**Brain protein content of control mice [1-357 of 1786]**

Brains were taken from control mice. Total brain protein was measured by label-free mass spectrometry as a reference for a study of brain autophagic vesicle content.

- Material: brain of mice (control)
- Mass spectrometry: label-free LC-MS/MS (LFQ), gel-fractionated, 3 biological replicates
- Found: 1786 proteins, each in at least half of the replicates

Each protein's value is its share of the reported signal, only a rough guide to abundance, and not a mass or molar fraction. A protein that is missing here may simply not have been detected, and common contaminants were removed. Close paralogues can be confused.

1. Sptan1, Spectrin alpha chain, non-erythrocytic 1; 3.9%
2. Cltc, Clathrin heavy chain 1; 3.1%
3. Atp1a2, Sodium/potassium-transporting ATPase subunit alpha-2; 2.5%
4. Sptbn1, Spectrin beta chain, non-erythrocytic 1; 2.4%
5. Atp1a3, Sodium/potassium-transporting ATPase subunit alpha-3; 2%
6. Dync1h1, Cytoplasmic dynein 1 heavy chain 1; 1.5%
7. Hk1, Hexokinase-1; 1.5%
8. Slc1a2, Excitatory amino acid transporter 2; 1.4%
9. Stxbp1, Syntaxin-binding protein 1; 1.4%
10. Tuba1a/Tuba3a, Tubulin alpha-1A chain; 1.3%
11. Dnm1, Dynamin-1; 1.2%
12. Pkm, Pyruvate kinase PKM; 1.1%
13. Hspa8, Heat shock cognate 71 kDa protein; 1.1%
14. Plp1, Myelin proteolipid protein; 1.1%
15. Aco2, Aconitate hydratase, mitochondrial; 1.1%
16. Dpysl2, Dihydropyrimidinase-related protein 2; 1%
17. Atp5f1a, ATP synthase F(1) complex subunit alpha, mitochondrial; 0.96%
18. Atp1a1, Sodium/potassium-transporting ATPase subunit alpha-1; 0.95%
19. Cntn1, Contactin-1; 0.85%
20. Atp6v1a, V-type proton ATPase catalytic subunit A; 0.8%
21. Ncam1, Neural cell adhesion molecule 1; 0.79%
22. Tubb4a, Tubulin beta-4A chain; 0.74%
23. Hsp90aa1, Heat shock protein HSP 90-alpha; 0.73%
24. Nsf, Vesicle-fusing ATPase; 0.73%
25. Slc25a4, ADP/ATP translocase 1; 0.7%
26. Sptbn2, Spectrin beta chain; 0.67%
27. Myh10, Myosin-10; 0.66%
28. Plec, Plectin; 0.62%
29. Syt1, Synaptotagmin-1; 0.6%
30. Myo5a, Unconventional myosin-Va; 0.6%
31. Actg1, Actin, cytoplasmic 2; 0.59%
32. Atp2b2, Plasma membrane calcium-transporting ATPase 2; 0.59%
33. Atp6v0a1, V-type proton ATPase 116 kDa subunit a 1; 0.57%
34. Ap2b1, AP-2 complex subunit beta; 0.54%
35. Ahcyl1, S-adenosylhomocysteine hydrolase-like protein 1; 0.53%
36. Atp2a2, Sarcoplasmic/endoplasmic reticulum calcium ATPase 2; 0.5%
37. Camk2a, Calcium/calmodulin-dependent protein kinase type II subunit alpha; 0.49%
38. Basp1, Brain acid soluble protein 1; 0.48%
39. Ank2, Ankyrin-2; 0.47%
40. Actn1, Alpha-actinin-1; 0.47%
41. Ap2a2, AP-2 complex subunit alpha-2; 0.47%
42. Stx1b, Syntaxin-1B; 0.46%
43. Cyfip2, Cytoplasmic FMR1-interacting protein 2; 0.45%
44. Gpi, Glucose-6-phosphate isomerase; 0.44%
45. Tnr, Tenascin-R; 0.44%
46. Slc25a12, Electrogenic aspartate/glutamate antiporter SLC25A12, mitochondrial; 0.44%
47. Gapdh, Glyceraldehyde-3-phosphate dehydrogenase; 0.43%
48. Glud1, Glutamate dehydrogenase 1, mitochondrial; 0.43%
49. Uba1, Ubiquitin-like modifier-activating enzyme 1; 0.43%
50. Syn1, Synapsin-1; 0.42%
51. Ogdh, 2-oxoglutarate dehydrogenase complex component E1; 0.41%
52. Immt, MICOS complex subunit Mic60; 0.41%
53. Crmp1, Dihydropyrimidinase-related protein 1; 0.41%
54. Ppp2r1a, Serine/threonine-protein phosphatase 2A 65 kDa regulatory subunit A alpha isoform; 0.4%
55. Camk2b, Calcium/calmodulin-dependent protein kinase type II subunit beta; 0.39%
56. Pygb, Glycogen phosphorylase, brain form; 0.39%
57. Ndufs1, NADH-ubiquinone oxidoreductase 75 kDa subunit, mitochondrial; 0.37%
58. Pfkm, ATP-dependent 6-phosphofructokinase, muscle type; 0.36%
59. Ap2a1, AP-2 complex subunit alpha-1; 0.36%
60. Synj1, Synaptojanin-1; 0.35%
61. Hsp90ab1, Heat shock protein HSP 90-beta; 0.35%
62. Fasn, Fatty acid synthase; 0.35%
63. Tubb4b, Tubulin beta-4B chain; 0.34%
64. Hspd1, 60 kDa heat shock protein, mitochondrial; 0.34%
65. Ppp3ca, Protein phosphatase 3 catalytic subunit alpha; 0.33%
66. Cadps, Calcium-dependent secretion activator 1; 0.33%
67. Dmxl2, DmX-like protein 2; 0.33%
68. Nckap1, Nck-associated protein 1; 0.31%
69. Atp2b1, Plasma membrane calcium-transporting ATPase 1; 0.31%
70. Vcp, Transitional endoplasmic reticulum ATPase; 0.31%
71. Sv2a, Synaptic vesicle glycoprotein 2A; 0.3%
72. Syn2, Synapsin-2; 0.3%
73. Gpd2, Glycerol-3-phosphate dehydrogenase, mitochondrial; 0.3%
74. Slc12a5, Solute carrier family 12 member 5; 0.3%
75. Tkt, Transketolase; 0.29%
76. Cand1, Cullin-associated NEDD8-dissociated protein 1; 0.29%
77. Gdi1, Rab GDP dissociation inhibitor alpha; 0.28%
78. Tuba4a, Tubulin alpha-4A chain; 0.28%
79. Nefm, Neurofilament medium polypeptide; 0.27%
80. Dlat, Dihydrolipoyllysine-residue acetyltransferase component of pyruvate dehydrogenase complex, mitochondrial; 0.27%
81. Plcb1, 1-phosphatidylinositol 4,5-bisphosphate phosphodiesterase beta-1; 0.26%
82. Sdha, Succinate dehydrogenase [ubiquinone] flavoprotein subunit, mitochondrial; 0.25%
83. Atp6v1b2, V-type proton ATPase subunit B, brain isoform; 0.25%
84. Pc, Pyruvate carboxylase, mitochondrial; 0.24%
85. Dld, Dihydrolipoyl dehydrogenase, mitochondrial; 0.24%
86. Ncdn, Neurochondrin; 0.24%
87. Opa1, Dynamin-like GTPase OPA1, mitochondrial; 0.23%
88. Cnp, 2',3'-cyclic-nucleotide 3'-phosphodiesterase; 0.23%
89. Slc3a2, Amino acid transporter heavy chain SLC3A2; 0.23%
90. Pacsin1, Protein kinase C and casein kinase substrate in neurons protein 1; 0.22%
91. Eef2, Elongation factor 2; 0.22%
92. Clip2, CAP-Gly domain-containing linker protein 2; 0.22%
93. Snap25, Synaptosomal-associated protein 25; 0.22%
94. Hspa9, Stress-70 protein, mitochondrial; 0.22%
95. Hspa12a, Heat shock 70 kDa protein 12A; 0.22%
96. Slc8a2, Sodium/calcium exchanger 2; 0.22%
97. Mbp, Myelin basic protein; 0.21%
98. Map1b, Microtubule-associated protein 1B; 0.2%
99. Nfasc, Neurofascin; 0.2%
100. Stx1a, Syntaxin-1A; 0.2%
101. Eef1a2, Elongation factor 1-alpha 2; 0.2%
102. Hspa4, Heat shock 70 kDa protein 4; 0.2%
103. Nptn, Neuroplastin; 0.2%
104. Atp5f1b, ATP synthase F(1) complex catalytic subunit beta, mitochondrial; 0.2%
105. Map1a, Microtubule-associated protein 1A; 0.2%
106. Ryr2, Ryanodine receptor 2; 0.2%
107. Gria2, Glutamate receptor 2; 0.19%
108. Canx, Calnexin; 0.19%
109. Slc1a3, Excitatory amino acid transporter 1; 0.19%
110. Atp1b1, Sodium/potassium-transporting ATPase subunit beta-1; 0.19%
111. Npepps, Puromycin-sensitive aminopeptidase; 0.19%
112. Prkcg, Protein kinase C gamma type; 0.19%
113. Cldn11, Claudin-11; 0.19%
114. Fscn1, Fascin; 0.18%
115. Snap91, Clathrin coat assembly protein AP180; 0.18%
116. Stip1, Stress-induced-phosphoprotein 1; 0.18%
117. Pfkp, ATP-dependent 6-phosphofructokinase, platelet type; 0.18%
118. Macf1, Microtubule-actin cross-linking factor 1, isoforms 1/2/3/4; 0.18%
119. Cacna2d1, Voltage-dependent calcium channel subunit alpha-2/delta-1; 0.17%
120. Anxa6, Annexin A6; 0.17%
121. Pdia3, Protein disulfide-isomerase A3; 0.17%
122. Myh9, Myosin-9; 0.17%
123. Rock2, Rho-associated protein kinase 2; 0.17%
124. Syngap1, Ras/Rap GTPase-activating protein SynGAP; 0.16%
125. Hspa5, Endoplasmic reticulum chaperone BiP; 0.16%
126. Slc25a3, Solute carrier family 25 member 3; 0.16%
127. Gnao1, Guanine nucleotide-binding protein G(o) subunit alpha; 0.16%
128. Ap2m1, AP-2 complex subunit mu; 0.16%
129. Map2, Microtubule-associated protein 2; 0.16%
130. Ptprz1, Receptor-type tyrosine-protein phosphatase zeta; 0.16%
131. Ogdhl, 2-oxoglutarate dehydrogenase-like, mitochondrial; 0.16%
132. Dnm1l, Dynamin-1-like protein; 0.15%
133. Pi4ka, Phosphatidylinositol 4-kinase alpha; 0.15%
134. Slc17a7, Vesicular glutamate transporter 1; 0.15%
135. Atp2b3, Calcium-transporting ATPase; 0.15%
136. Dctn1, Dynactin subunit 1; 0.15%
137. Wdr1, WD repeat-containing protein 1; 0.15%
138. Gls, Glutaminase kidney isoform, mitochondrial; 0.15%
139. Sv2b, Synaptic vesicle glycoprotein 2B; 0.15%
140. Icam5, Intercellular adhesion molecule 5; 0.14%
141. Lrp1, Prolow-density lipoprotein receptor-related protein 1; 0.14%
142. Hsp90b1, Endoplasmin; 0.14%
143. Ap3b2, AP-3 complex subunit beta-2; 0.14%
144. Wdr7, WD repeat-containing protein 7; 0.14%
145. Mag, Myelin-associated glycoprotein; 0.14%
146. Tomm70, Mitochondrial import receptor subunit TOM70; 0.14%
147. Ncan, Neurocan core protein; 0.13%
148. Tubb2a, Tubulin beta-2A chain; 0.13%
149. Nefh, Neurofilament heavy polypeptide; 0.13%
150. Bsn, Protein bassoon; 0.13%
151. Hnrnpu, Heterogeneous nuclear ribonucleoprotein U; 0.13%
152. Epb41l3, Band 4.1-like protein 3; 0.13%
153. Dnm3, Dynamin-3; 0.13%
154. Dlg4, Disks large homolog 4; 0.13%
155. Cntnap1, Contactin-associated protein 1; 0.13%
156. Map6, Microtubule-associated protein 6; 0.13%
157. Pde2a, cGMP-dependent 3',5'-cyclic phosphodiesterase; 0.13%
158. Lrpprc, Leucine-rich PPR motif-containing protein, mitochondrial; 0.13%
159. Pfkl, ATP-dependent 6-phosphofructokinase, liver type; 0.13%
160. Cct8, T-complex protein 1 subunit theta; 0.13%
161. Kpnb1, Importin subunit beta-1; 0.12%
162. Actn4, Alpha-actinin-4; 0.12%
163. Usp5, Ubiquitin carboxyl-terminal hydrolase 5; 0.12%
164. Slc6a11, Sodium- and chloride-dependent GABA transporter 3; 0.12%
165. Usp9x, Ubiquitin carboxyl-terminal hydrolase 9X; 0.12%
166. Acly, ATP-citrate synthase; 0.12%
167. Slc4a4, Electrogenic sodium bicarbonate cotransporter 1; 0.12%
168. Hsph1, Heat shock protein 105 kDa; 0.12%
169. Atp8a1, Phospholipid-transporting ATPase IA; 0.12%
170. Glul, Glutamine synthetase; 0.12%
171. Lsamp, Limbic system-associated membrane protein; 0.12%
172. Scn2a, Sodium channel protein type 2 subunit alpha; 0.11%
173. Kif5c, Kinesin heavy chain isoform 5C; 0.11%
174. Ina, Alpha-internexin; 0.11%
175. Prkcb, Protein kinase C beta type; 0.11%
176. Marcks, Myristoylated alanine-rich C-kinase substrate; 0.11%
177. Dpp6, A-type potassium channel modulatory protein DPP6; 0.11%
178. Ctnna2, Catenin alpha-2; 0.11%
179. Dhx9, ATP-dependent RNA helicase A; 0.11%
180. Myo18a, Unconventional myosin-XVIIIa; 0.11%
181. Gpm6a, Neuronal membrane glycoprotein M6-a; 0.11%
182. Hadha, Trifunctional enzyme subunit alpha, mitochondrial; 0.11%
183. Hspa4l, Heat shock 70 kDa protein 4L; 0.11%
184. Camkv, CaM kinase-like vesicle-associated protein; 0.11%
185. Cct3, T-complex protein 1 subunit gamma; 0.11%
186. Dpysl5, Dihydropyrimidinase-related protein 5; 0.11%
187. Dpp10, Inactive dipeptidyl peptidase 10; 0.11%
188. Bcan, Brevican core protein; 0.11%
189. Cpne6, Copine-6; 0.11%
190. Acsl6, Long-chain-fatty-acid--CoA ligase 6; 0.11%
191. Itpr1, Inositol 1,4,5-trisphosphate-gated calcium channel ITPR1; 0.11%
192. Rap1gds1, Rap1 GTPase-GDP dissociation stimulator 1; 0.11%
193. Slc4a10, Sodium-driven chloride bicarbonate exchanger; 0.11%
194. Erc2, ERC protein 2; 0.1%
195. Tubb3, Tubulin beta-3 chain; 0.1%
196. Atp2b4, Plasma membrane calcium-transporting ATPase 4; 0.1%
197. Ctnnb1, Catenin beta-1; 0.1%
198. Slc25a5, ADP/ATP translocase 2; 0.1%
199. Ywhaz, 14-3-3 protein zeta/delta; 0.1%
200. Nefl, Neurofilament light polypeptide; 0.1%
201. Matr3, Matrin-3; 0.1%
202. Grin1, Glutamate receptor ionotropic, NMDA 1; 0.1%
203. Igsf8, Immunoglobulin superfamily member 8; 0.098%
204. Amph, Amphiphysin; 0.095%
205. Vps35, Vacuolar protein sorting-associated protein 35; 0.095%
206. Cap1, Adenylyl cyclase-associated protein 1; 0.095%
207. Grm3, Metabotropic glutamate receptor 3; 0.095%
208. Cct6a, T-complex protein 1 subunit zeta; 0.094%
209. Epb41l1, Band 4.1-like protein 1; 0.094%
210. Lgi1, Leucine-rich glioma-inactivated protein 1; 0.093%
211. Ncam2, Neural cell adhesion molecule 2; 0.093%
212. Aldh1l1, Cytosolic 10-formyltetrahydrofolate dehydrogenase; 0.092%
213. Oxr1, Oxidation resistance protein 1; 0.092%
214. Pclo, Protein piccolo; 0.092%
215. Pgm1, Phosphoglucomutase-1; 0.089%
216. Sptb, Spectrin beta chain, erythrocytic; 0.088%
217. Calr, Calreticulin; 0.088%
218. Ap3d1, AP-3 complex subunit delta-1; 0.088%
219. Nrcam, Neuronal cell adhesion molecule; 0.087%
220. Add1, Alpha-adducin; 0.087%
221. Cct4, T-complex protein 1 subunit delta; 0.086%
222. Tcp1, T-complex protein 1 subunit alpha; 0.084%
223. Cct2, T-complex protein 1 subunit beta; 0.084%
224. Cct5, T-complex protein 1 subunit epsilon; 0.083%
225. Rtn1, Reticulon-1; 0.083%
226. Cct7, T-complex protein 1 subunit eta; 0.083%
227. Oxct1, Succinyl-CoA:3-ketoacid coenzyme A transferase 1, mitochondrial; 0.083%
228. Tln2, Talin-2; 0.082%
229. Hyou1, Hypoxia up-regulated protein 1; 0.082%
230. Sirpa, Tyrosine-protein phosphatase non-receptor type substrate 1; 0.081%
231. Uba52/Rps27a/Ubb/…, Ubiquitin-ribosomal protein eL40 fusion protein; 0.08%
232. Hnrnpk, Heterogeneous nuclear ribonucleoprotein K; 0.08%
233. Ogt, UDP-N-acetylglucosamine--peptide N-acetylglucosaminyltransferase 110 kDa subunit; 0.08%
234. Aars1, Alanine--tRNA ligase, cytoplasmic; 0.079%
235. Tpp2, Tripeptidyl-peptidase 2; 0.079%
236. Pgm2l1, Glucose 1,6-bisphosphate synthase; 0.079%
237. Coro1a, Coronin-1A; 0.078%
238. Cap2, Adenylyl cyclase-associated protein 2; 0.076%
239. Slc8a1, Sodium/calcium exchanger 1; 0.075%
240. Sbf1, Myotubularin-related protein 5; 0.074%
241. Septin8, Septin-8; 0.073%
242. Ntm, Neurotrimin; 0.073%
243. Slc6a1, Sodium- and chloride-dependent GABA transporter 1; 0.073%
244. Ap1b1, AP-1 complex subunit beta-1; 0.073%
245. Ehd3, EH domain-containing protein 3; 0.072%
246. Plxna4, Plexin-A4; 0.072%
247. Cfl1, Cofilin-1; 0.07%
248. Nrxn3, Neurexin-3; 0.07%
249. Ganab, Neutral alpha-glucosidase AB; 0.07%
250. Epb41l2, Band 4.1-like protein 2; 0.069%
251. Rasal1, RasGAP-activating-like protein 1; 0.069%
252. Nbea, Neurobeachin; 0.069%
253. Dpysl4, Dihydropyrimidinase-related protein 4; 0.069%
254. L1cam, Neural cell adhesion molecule L1; 0.068%
255. Myo1d, Unconventional myosin-Id; 0.068%
256. Psmd2, 26S proteasome non-ATPase regulatory subunit 2; 0.068%
257. Eno1, Alpha-enolase; 0.068%
258. Srcin1, SRC kinase signaling inhibitor 1; 0.067%
259. Aldoa, Fructose-bisphosphate aldolase A; 0.065%
260. Cask, Peripheral plasma membrane protein CASK; 0.064%
261. Gria1, Glutamate receptor 1; 0.064%
262. Alcam, CD166 antigen; 0.064%
263. Kif21a, Kinesin-like protein KIF21A; 0.063%
264. Fth1, Ferritin heavy chain; 0.063%
265. Atl1, Atlastin-1; 0.062%
266. Mdh2, Malate dehydrogenase, mitochondrial; 0.062%
267. Ank3, Ankyrin-3; 0.062%
268. Cntnap2, Contactin-associated protein-like 2; 0.062%
269. Dnajc6, Auxilin; 0.061%
270. Nrxn1, Neurexin-1; 0.06%
271. Afg3l2, Mitochondrial inner membrane m-AAA protease component AFG3L2; 0.06%
272. Ddb1, DNA damage-binding protein 1; 0.059%
273. Ddx5, Probable ATP-dependent RNA helicase DDX5; 0.059%
274. Dst, Dystonin; 0.059%
275. Agl, Glycogen debranching enzyme; 0.058%
276. Pygm, Glycogen phosphorylase, muscle form; 0.058%
277. Mpp2, MAGUK p55 subfamily member 2; 0.058%
278. Phgdh, D-3-phosphoglycerate dehydrogenase; 0.058%
279. Add2, Beta-adducin; 0.057%
280. Mapt, Microtubule-associated protein tau; 0.057%
281. Ywhae, 14-3-3 protein epsilon; 0.056%
282. Dnm2, Dynamin-2; 0.056%
283. Rab3a, Ras-related protein Rab-3A; 0.055%
284. Eea1, Early endosome antigen 1; 0.055%
285. Maob, Amine oxidase [flavin-containing] B; 0.055%
286. Iqsec1, IQ motif and SEC7 domain-containing protein 1; 0.055%
287. Nf1, Neurofibromin; 0.055%
288. Gnb1, Guanine nucleotide-binding protein G(I)/G(S)/G(T) subunit beta-1; 0.055%
289. Gpm6b, Neuronal membrane glycoprotein M6-b; 0.055%
290. Pak1, Serine/threonine-protein kinase PAK 1; 0.054%
291. Trio, Triple functional domain protein; 0.054%
292. Iars2, Isoleucine--tRNA ligase, mitochondrial; 0.054%
293. Ppfia3, Liprin-alpha-3; 0.054%
294. Prkce, Protein kinase C epsilon type; 0.054%
295. Prrt2, Proline-rich transmembrane protein 2; 0.053%
296. Vcl, Vinculin; 0.053%
297. Dpysl3, Dihydropyrimidinase-related protein 3; 0.053%
298. Lmna, Prelamin-A/C; 0.052%
299. Mthfd1, C-1-tetrahydrofolate synthase, cytoplasmic; 0.052%
300. Dbn1, Drebrin; 0.052%
301. Lonp1, Lon protease homolog, mitochondrial; 0.052%
302. Grm5, Metabotropic glutamate receptor 5; 0.052%
303. Bin1, Myc box-dependent-interacting protein 1; 0.051%
304. Syngr3, Synaptogyrin-3; 0.05%
305. Unc13a, Protein unc-13 homolog A; 0.05%
306. Gabbr2, Gamma-aminobutyric acid type B receptor subunit 2; 0.049%
307. Ywhag, 14-3-3 protein gamma; 0.049%
308. Rpn1, Dolichyl-diphosphooligosaccharide--protein glycosyltransferase subunit 1; 0.049%
309. Gad2, Glutamate decarboxylase 2; 0.049%
310. Adam22, Disintegrin and metalloproteinase domain-containing protein 22; 0.049%
311. P4hb, Protein disulfide-isomerase; 0.049%
312. Cadm2, Cell adhesion molecule 2; 0.049%
313. Eprs1, Bifunctional glutamate/proline--tRNA ligase; 0.049%
314. Acot7, Cytosolic acyl coenzyme A thioester hydrolase; 0.049%
315. Atp6v1e1, V-type proton ATPase subunit E 1; 0.048%
316. Ckb, Creatine kinase B-type; 0.048%
317. Camk2d, Calcium/calmodulin-dependent protein kinase type II subunit delta; 0.047%
318. Gpr158, Metabotropic glycine receptor; 0.047%
319. Cul3, Cullin-3; 0.047%
320. Pcca, Propionyl-CoA carboxylase alpha chain, mitochondrial; 0.047%
321. Mtcl3, Microtubule cross-linking factor 3; 0.047%
322. Syp, Synaptophysin; 0.047%
323. Ptprd, Receptor-type tyrosine-protein phosphatase delta; 0.047%
324. Yars1, Tyrosine--tRNA ligase, cytoplasmic; 0.047%
325. Kif2a, Kinesin-like protein KIF2A; 0.046%
326. Sacm1l, Phosphatidylinositol-3-phosphatase SAC1; 0.046%
327. Pdcd6ip, Programmed cell death 6-interacting protein; 0.046%
328. Vdac2, Non-selective voltage-gated ion channel VDAC2; 0.046%
329. Letm1, Mitochondrial proton/calcium exchanger protein; 0.046%
330. Syngr1, Synaptogyrin-1; 0.045%
331. Grin2b, Glutamate receptor ionotropic, NMDA 2B; 0.045%
332. Pip5k1c, Phosphatidylinositol 4-phosphate 5-kinase type-1 gamma; 0.045%
333. Etfdh, Electron transfer flavoprotein-ubiquinone oxidoreductase, mitochondrial; 0.045%
334. Calm1, Calmodulin; 0.044%
335. Acsbg1, Long-chain-fatty-acid--CoA ligase ACSBG1; 0.044%
336. Vps13c, Intermembrane lipid transfer protein VPS13C; 0.043%
337. Myo6, Unconventional myosin-VI; 0.043%
338. Ipo5, Importin-5; 0.043%
339. Kif1a, Kinesin-like protein KIF1A; 0.043%
340. Slc12a2, Solute carrier family 12 member 2; 0.043%
341. Gria3, Glutamate receptor 3; 0.043%
342. Idh3b, Isocitrate dehydrogenase; 0.043%
343. Clip1, CAP-Gly domain-containing linker protein 1; 0.043%
344. Atp1b2, Sodium/potassium-transporting ATPase subunit beta-2; 0.043%
345. Ubr4, E3 ubiquitin-protein ligase UBR4; 0.043%
346. Eif3a, Eukaryotic translation initiation factor 3 subunit A; 0.043%
347. Pitrm1, Presequence protease, mitochondrial; 0.042%
348. Ncl, Nucleolin; 0.042%
349. Omg, Oligodendrocyte-myelin glycoprotein; 0.042%
350. Rpl3, Large ribosomal subunit protein uL3; 0.042%
351. Septin7, Septin-7; 0.042%
352. Plxna1, Plexin-A1; 0.041%
353. Rtn4, Reticulon-4; 0.041%
354. Cyfip1, Cytoplasmic FMR1-interacting protein 1; 0.041%
355. Gnb2, Guanine nucleotide-binding protein G(I)/G(S)/G(T) subunit beta-2; 0.041%
356. Htt, Huntingtin; 0.041%
357. Ckap5, Cytoskeleton-associated protein 5; 0.04%

Cytoskeletal and membrane-transport proteins lead the list: spectrins, clathrin heavy chain, Na+/K+-ATPase alpha subunits and cytoplasmic dynein, together with the glycolytic enzyme hexokinase-1. Neuronal and synaptic proteins such as Stxbp1, dynamin-1, synaptotagmin-1 and CaMKII alpha are prominent, alongside the astrocytic glutamate transporter Slc1a2 and the myelin protein Plp1.